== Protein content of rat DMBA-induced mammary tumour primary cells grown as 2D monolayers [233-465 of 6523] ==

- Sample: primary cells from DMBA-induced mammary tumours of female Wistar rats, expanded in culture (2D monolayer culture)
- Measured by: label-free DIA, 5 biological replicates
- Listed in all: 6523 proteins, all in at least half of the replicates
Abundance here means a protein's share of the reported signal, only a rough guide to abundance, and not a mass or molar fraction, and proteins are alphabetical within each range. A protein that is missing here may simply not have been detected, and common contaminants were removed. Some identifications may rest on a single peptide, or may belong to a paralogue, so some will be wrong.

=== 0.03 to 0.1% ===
Ubiquitin-like protein FUBI-like (AABR07004876.1) [A0A8I6A5S6]; Alanine--tRNA ligase, cytoplasmic (Aars1) [P50475]; Costars family protein ABRACL (Abracl) [D3ZSL2]; ATP-citrate synthase (Acly) [P16638]; Aconitate hydratase, mitochondrial (Aco2) [Q9ER34]; Adenylate kinase 2, mitochondrial (Ak2) [P29410]; Aldehyde dehydrogenase, mitochondrial (Aldh2/Aldh1a2) [P11884]; Aminopeptidase N (Anpep) [P15684]; Annexin A4 (Anxa4) [P55260]; ADP-ribosylation factor 2 (Arf2) [P84082]; ADP-ribosylation factor 4 (Arf4) [P61751]; Bifunctional purine biosynthesis protein ATIC (Atic) [O35567]; ATP synthase F(1) complex subunit delta, mitochondrial (Atp5f1d) [P35434]; ATP synthase peripheral stalk subunit b, mitochondrial (Atp5pb) [P19511]; ATP synthase peripheral stalk subunit d, mitochondrial (Atp5pd) [P31399]; Biliverdin reductase B (Blvrb) [B5DF65]; Basigin (Bsg) [P26453].
Calcyclin-binding protein (Cacybp) [Q6AYK6]; Calcium/calmodulin-dependent protein kinase type II subunit delta (Camk2d) [P15791]; Calpain small subunit 1 (Capns1) [Q64537]; T-complex protein 1 subunit delta (Cct4) [Q7TPB1]; Chaperonin containing TCP1 subunit 6A (Cct6a) [F7ELS2]; T-complex protein 1 subunit eta (Cct7) [A0A8I6AR12]; T-complex protein 1 subunit theta (Cct8) [D4ACB8]; CD44 antigen (Cd44) [P26051]; Hsp90 co-chaperone Cdc37 (Cdc37) [Q63692]; Charged multivesicular body protein 4c (Chmp4c) [Q569C1]; Creatine kinase B-type (Ckb) [P07335]; Chloride intracellular channel protein 4 (Clic4) [Q9Z0W7]; Clathrin heavy chain 1 (Cltc) [P11442]; Calponin (Cnn2) [D3ZRX9]; Coatomer subunit beta' (Copb2) [O35142]; Coatomer subunit zeta (Copz1) [A0A8I6GK73]; Coactosin-like protein (Cotl1) [B0BNA5].
Citrate synthase, mitochondrial (Cs) [Q8VHF5]; Cysteine and glycine-rich protein 1 (Csrp1) [P47875]; Carboxypeptidase (Ctsa) [A0A8I6ARV9]; Cathepsin D (Ctsd) [P24268]; Protein CutA (Cuta) [Q6MGD0]; Cytochrome c, somatic (Cycs) [P62898]; Dolichyl-diphosphooligosaccharide--protein glycosyltransferase subunit DAD1 (Dad1) [P61805]; Acyl-CoA-binding protein (Dbi) [P11030]; DDB1 and CUL4 associated factor 7 (Dcaf7) [B2RZ68]; Dolichyl-diphosphooligosaccharide--protein glycosyltransferase 48 kDa subunit (Ddost) [Q641Y0]; Dihydropyrimidinase-related protein 2 (Dpysl2) [P47942]; Enoyl-CoA delta isomerase 1, mitochondrial (Eci1) [P23965]; Eukaryotic translation initiation factor 2 subunit 1 (Eif2s1) [P68101]; Eukaryotic translation initiation factor 3 subunit A (Eif3a) [Q1JU68]; Eukaryotic translation initiation factor 3 subunit F (Eif3f) [D4AC36]; Eukaryotic translation initiation factor 4H (Eif4h) [Q5XI72]; Eukaryotic translation initiation factor 6 (Eif6) [Q3KRD8].
Elongin-B (Elob) [P62870]; Elongin-C (Eloc) [P83941]; Ectonucleotide pyrophosphatase/phosphodiesterase family member 3 (Enpp3) [P97675]; Histone H2B type 1 (ENSRNOG00000064540) [Q00715]; Glutamyl-prolyl-tRNA synthetase (Eprs1) [A0A8I6GJ92]; Endoplasmic reticulum resident protein 29 (Erp29) [P52555]; Fatty acid synthase (Fasn) [P12785]; Farnesyl pyrophosphate synthase (Fdps) [P05369]; Filamin-C (Flnc) [D3ZHA0]; Galactokinase 1 (Galk1) [A0A8I6ARU6]; Glucosidase II alpha subunit (Ganab) [D3ZAN3]; Guanine deaminase (Gda) [Q9WTT6]; Gap junction alpha-1 protein (Gja1) [P08050]; Lactoylglutathione lyase (Glo1) [Q6P7Q4]; GM2 ganglioside activator (Gm2a) [A0A8I6A5G9]; Guanine nucleotide-binding protein G(i) subunit alpha-2 (Gnai2) [P04897]; Guanine nucleotide-binding protein subunit beta-4 (Gnb4/Gnb2) [O35353].
Glutathione synthetase (Gss) [P46413]; Glutathione S-transferase Mu 2 (Gstm2) [P08010]; Histone H2A.Z (H2az1) [P0C0S7]; Hepatoma-derived growth factor (Hdgf) [Q8VHK7]; Adenosine 5'-monophosphoramidase HINT1 (Hint1) [P62959]; High mobility group protein HMG-I/HMG-Y (Hmga1) [Q8K585]; High mobility group protein B2 (Hmgb2) [P52925]; Heterogeneous nuclear ribonucleoprotein A1 (Hnrnpa1) [P04256]; Heterogeneous nuclear ribonucleoproteins A2/B1 (Hnrnpa2b1) [A7VJC2]; Heterogeneous nuclear ribonucleoprotein A/B (Hnrnpab) [Q9QX81]; Heterogeneous nuclear ribonucleoprotein D-like (Hnrnpdl) [Q3SWU3]; Heterogeneous nuclear ribonucleoprotein F (Hnrnpf) [Q794E4]; Heterogeneous nuclear ribonucleoprotein K (Hnrnpk) [P61980]; Hypoxia up-regulated protein 1 (Hyou1) [Q63617]; Interferon gamma induced GTPase (Igtp) [A0A8I5ZSB0]; Importin 5 (Ipo5) [D4A781]; IQ motif containing GTPase activating protein 1 (Iqgap1) [G3V7Q7].
Cytosol aminopeptidase (Lap3) [Q68FS4]; Protein ERGIC-53 (Lman1) [Q62902]; Lectin, mannose-binding 2 (Lman2) [F7FPK8]; 40S ribosomal protein S12 (LOC103692210) [A0A8I6G807]; Microtubule-associated protein 4 (Map4) [Q5M7W5]; Mitogen-activated protein kinase 15 (Mapk15) [Q9Z2A6]; Microtubule-associated protein RP/EB family member 1 (Mapre1) [Q66HR2]; LRP chaperone MESD (Mesd) [Q5U2R7]; Myotrophin (Mtpn) [P62775]; Nascent polypeptide associated complex subunit alpha (Naca) [M0R9L0]; Nucleosome assembly protein 1-like 1 (Nap1l1) [Q9Z2G8]; asparagine--tRNA ligase (Nars1) [F1LPV0]; E3 ubiquitin-protein ligase NEDD4 (Nedd4) [Q62940]; Protein Niban 1 (Niban1) [Q9ESN0]; Nucleoside diphosphate kinase A (Nme1) [Q05982]; Nucleophosmin (Npm1) [P13084]; NSFL1 cofactor p47 (Nsfl1c) [O35987].
Nucleobindin-1 (Nucb1) [Q63083]; Prolyl 4-hydroxylase subunit alpha-1 (P4ha1) [P54001]; procollagen-proline 4-dioxygenase (P4ha2) [A0A8I6ASK1]; Polyadenylate-binding protein 1 (Pabpc1) [Q9EPH8]; Bifunctional phosphoribosylaminoimidazole carboxylase/phosphoribosylaminoimidazole succinocarboxamide synthetase (Paics) [P51583]; Poly(rC) binding protein 1 (Pcbp1) [A0A8I6AH91]; Poly(rC) binding protein 2 (Pcbp2) [Q6AYU2]; Proliferating cell nuclear antigen (Pcna) [P04961]; PDZ and LIM domain protein 1 (Pdlim1) [P52944]; PDZ and LIM domain protein 5 (Pdlim5) [Q62920]; Profilin-2 (Pfn2) [Q9EPC6]; 6-phosphogluconolactonase (Pgls) [P85971]; Phosphoglucomutase-1 (Pgm1) [P38652]; Membrane-associated progesterone receptor component 1 (Pgrmc1) [P70580]; Proteolipid protein 2 (Plp2) [Q6P742]; Plastin-3 (Pls3) [Q63598]; Mitochondrial-processing peptidase subunit beta (Pmpcb) [Q03346].
Purine nucleoside phosphorylase (Pnp) [P85973]; NADPH--cytochrome P450 reductase (Por) [P00388]; Serine/threonine-protein phosphatase 2A catalytic subunit alpha isoform (Ppp2ca/Ppp2cb) [P63331]; Protein kinase C substrate 80K-H (Prkcsh) [B1WC34]; Protein arginine N-methyltransferase 5 (Prmt5) [D4A0E8]; Pre-mRNA-processing factor 19 (Prpf19) [Q9JMJ4]; Proteasome subunit alpha type-3 (Psma3) [P18422]; Proteasome subunit alpha type-4 (Psma4) [P21670]; Proteasome subunit alpha type-5 (Psma5) [P34064]; Proteasome subunit alpha type-7 (Psma7) [P48004]; Proteasome subunit alpha type (Psma8) [F1M6I7]; Proteasome subunit beta type-10 (Psmb10) [Q4KM35]; Proteasome subunit beta type-3 (Psmb3) [P40112]; Proteasome subunit beta type-4 (Psmb4) [P34067]; Proteasome 26S subunit, non-ATPase 14 (Psmd14) [Q4V8E2]; Proteasome activator complex subunit 1 (Psme1) [Q63797]; Proteasome (prosome, macropain) activator subunit 1 (PA28 alpha), pseudogene 1 (Psme1-ps1) [A0A0G2JVP9].
Prostaglandin G/H synthase 1 (Ptgs1) [Q63921]; Parathymosin (Ptms) [P04550]; Ras-related protein Rab-21 (Rab21) [Q6AXT5]; Ras-related protein Rab-2A (Rab2a) [P05712]; Ras-related protein Rab-5A (Rab5a) [M0RC99]; RAB5C, member RAS oncogene family (Rab5c) [M0RDE4]; Ras-related protein Rab-7a (Rab7a) [P09527]; UV excision repair protein RAD23 homolog B (Rad23b) [Q4KMA2]; Arginine--tRNA ligase, cytoplasmic (Rars1) [P40329]; Histone-binding protein RBBP7 (Rbbp7) [Q71UF4]; Receptor expression-enhancing protein 5 (Reep5) [B2RZ37]; Ribonuclease inhibitor (Rnh1) [P29315]; ribose-5-phosphate isomerase (Rpia) [D4A7L6]; Large ribosomal subunit protein uL16 (Rpl10) [Q6PDV7]; Large ribosomal subunit protein uL5 (Rpl11) [P62914]; Large ribosomal subunit protein uL13 (Rpl13a) [P35427]; Large ribosomal subunit protein eL15 (Rpl15) [P61314].
Large ribosomal subunit protein uL22 (Rpl17) [P24049]; Large ribosomal subunit protein eL20 (Rpl18a) [P62718]; Large ribosomal subunit protein uL23 (Rpl23a) [P62752]; Large ribosomal subunit protein eL27 (Rpl27) [P61354]; Large ribosomal subunit protein uL15 (Rpl27a) [P18445]; Large ribosomal subunit protein eL29 (Rpl29) [P25886]; Large ribosomal subunit protein eL30 (Rpl30) [P62890]; Large ribosomal subunit protein eL32 (Rpl32) [P62912]; Large ribosomal subunit protein eL34 (Rpl34) [P11250]; Large ribosomal subunit protein eL42 (Rpl36a) [P83883]; Large ribosomal subunit protein eL43 (Rpl37a) [P61515]; Large ribosomal subunit protein uL4 (Rpl4) [P50878]; Large ribosomal subunit protein eL6 (Rpl6) [P21533]; Large ribosomal subunit protein uL30 (Rpl7) [P05426]; Large ribosomal subunit protein uL6 (Rpl9) [P17077]; Dolichyl-diphosphooligosaccharide--protein glycosyltransferase subunit 1 (Rpn1) [P07153]; Dolichyl-diphosphooligosaccharide--protein glycosyltransferase subunit 2 (Rpn2) [P25235].
Small ribosomal subunit protein uS17 (Rps11) [P62282]; Small ribosomal subunit protein uS15 (Rps13) [P62278]; Small ribosomal subunit protein uS19 (Rps15) [P62845]; Small ribosomal subunit protein uS8 (Rps15a) [P62246]; Small ribosomal subunit protein eS19 (Rps19) [P17074]; Small ribosomal subunit protein uS5 (Rps2) [P27952]; Small ribosomal subunit protein uS12 (Rps23) [P62268]; Small ribosomal subunit protein eS24 (Rps24) [P62850]; Small ribosomal subunit protein eS27-like (Rps27l/Rps27) [P24051]; Small ribosomal subunit protein uS3 (Rps3) [P62909]; Small ribosomal subunit protein eS4 (Rps4x) [P62703]; Small ribosomal subunit protein eS7 (Rps7) [P62083]; Small ribosomal subunit protein eS8 (Rps8) [P62243]; Small ribosomal subunit protein uS4 (Rps9) [P29314]; Ribosome binding protein 1 (Rrbp1) [F1M853]; RT1 class Ib, locus M3, gene 1 (RT1-M3-1) [A0A8I5ZTS2]; Vesicle-trafficking protein SEC22b (Sec22b) [Q4KM74].
Septin-11 (Septin11) [B3GNI6]; Septin-2 (Septin2) [Q91Y81]; Septin-7 (Septin7) [Q9WVC0]; Septin-9 (Septin9) [Q9QZR6]; Protein SET (Set) [Q63945]; Splicing factor proline and glutamine rich (Sfpq) [A0A8I6GFD8]; Sideroflexin-1 (Sfxn1) [Q63965]; SH3 domain binding glutamate-rich protein like (Sh3bgrl) [A0A8I6GHH3]; Serine hydroxymethyltransferase (Shmt2) [Q5U3Z7]; Solute carrier family 25 member 24 (Slc25a24) [F7EXY7]; Staphylococcal nuclease domain-containing protein 1 (Snd1) [Q66X93]; Small nuclear ribonucleoprotein Sm D2 (Snrpd2) [M0R8K2]; SPARC (Sparc) [P16975]; Serine/arginine-rich splicing factor 2 (Srsf2) [Q6PDU1]; Serine/arginine-rich splicing factor 6 (Srsf6) [G3V6S8]; Translocon-associated protein subunit alpha (Ssr1) [Q7TPJ0]; Hsc70-interacting protein (St13) [P50503].
Stress-induced-phosphoprotein 1 (Stip1) [O35814]; Protein SGT1 homolog (Sugt1) [B0BN85]; Small ubiquitin-related modifier 3 (Sumo3/Sumo2) [Q5XIF4]; SUZ RNA-binding domain-containing (Szrd1) [Q5XIA2]; Transaldolase (Taldo1) [Q9EQS0]; T-complex protein 1 subunit alpha (Tcp1) [P28480]; Transketolase-like 2 (Tktl2) [D3ZHE7]; Talin 1 (Tln1) [G3V852]; Transmembrane emp24 domain-containing protein 2 (Tmed2) [Q63524]; Transmembrane emp24 domain-containing protein 9 (Tmed9) [Q5I0E7]; Transmembrane protein 43 (Tmem43) [Q5XIP9]; Tropomyosin alpha-1 chain (Tpm1) [P04692]; Tubulin beta-2A chain (Tubb2a/Tubb2b) [P85108]; Tubulin beta chain (Tubb6) [Q4QQV0]; Thioredoxin-like protein 1 (Txnl1) [Q920J4]; Thioredoxin reductase 1, cytoplasmic (Txnrd1) [O89049]; Ubiquitin-conjugating enzyme E2 variant 2 (Ube2v2) [Q7M767].
Ubiquitin-fold modifier 1 (Ufm1) [Q5BJP3]; UDP-glucose 6-dehydrogenase (Ugdh) [O70199]; Valine--tRNA ligase (Vars1) [Q04462]; Synaptic vesicle membrane protein VAT-1 homolog (Vat1) [Q3MIE4]; Vinculin (Vcl) [P85972]; Non-selective voltage-gated ion channel VDAC1 (Vdac1) [Q9Z2L0]; von Willebrand factor A domain-containing protein 5A (Vwa5a) [Q75WE7]; Xanthine dehydrogenase/oxidase (Xdh) [P22985]; Protein YIF1B (Yif1b) [Q6PEC3]; 14-3-3 protein beta/alpha (Ywhab) [P35213]; 14-3-3 protein eta (Ywhah) [P68511]; Zyxin (Zyx) [D4A7U1].